# LOC542476 – L-ascorbate peroxidase, Zea mays [B4G031]

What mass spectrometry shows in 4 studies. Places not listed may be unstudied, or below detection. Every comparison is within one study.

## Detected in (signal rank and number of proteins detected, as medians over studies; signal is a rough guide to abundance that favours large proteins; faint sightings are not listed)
• leaf (Zea mays with Bipolaris maydis)  #180 of 680 (1 study)
• leaf  #270 of 1500 (3 studies, 210 to 570)

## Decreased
• leaves of popcorn maize seedlings of the osmotic-sensitive inbred line 1877-3; PEG osmotic stress vs control in sensitive line: 1.6-fold (n=3)